# PTPRH Receptor-type tyrosine-protein phosphatase H in Homo sapiens

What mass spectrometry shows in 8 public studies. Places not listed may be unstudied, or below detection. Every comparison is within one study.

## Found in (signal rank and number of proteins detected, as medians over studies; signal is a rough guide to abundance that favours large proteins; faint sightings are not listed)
- feces | rank 390 of 610 (1 study)
- intestinal organoid monolayers (Homo sapiens with microbial community) | rank 2200 of 6300 (1 study)
- jejunal mucosa | rank 2700 of 6400 (1 study)
- colon goblet cells | rank 3000 of 6800 (1 study)
- jejunal enterocytes | rank 3000 of 6200 (1 study)
- colon organoids | rank 3700 of 7400 (1 study)
- AsPC-1 cells | rank 4300 of 6700 (1 study)

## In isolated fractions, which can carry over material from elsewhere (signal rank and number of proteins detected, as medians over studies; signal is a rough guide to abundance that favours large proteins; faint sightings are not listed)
- amniotic fluid, extracellular vesicles | rank 480 of 3400 (1 study)

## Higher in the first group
- gefitinib (48 h) vs untreated, both with BCL6 siRNA, in human A431 epidermoid carcinoma cells: 1.3-fold (n=3)
- differentiated cells vs stem cells, in differentiated epithelial cells of human colon organoids grown in vitro vs stem cells of human colon organoids grown in vitro: 2.7-fold (n=3)
- goblet cells vs stem cells, in goblet cells of human colon organoids grown in vitro vs stem cells of human colon organoids grown in vitro: 1.8-fold (n=3)
- basal-out suspension culture vs Matrigel culture, both in differentiation medium for 6 days, in human jejunal enteroids derived from adult stem cells: 12-fold (n=4)
- apical-out suspension culture vs Matrigel culture, both in differentiation medium for 6 days, in human jejunal enteroids derived from adult stem cells: 22-fold (n=4)
- signet ring carcinoma cells vs non-cancerous epithelial cells, in laser-microdissected cells from formalin-fixed prostate tissue of a patient with signet ring cell carcinoma: quantified only in signet ring cells (n=3)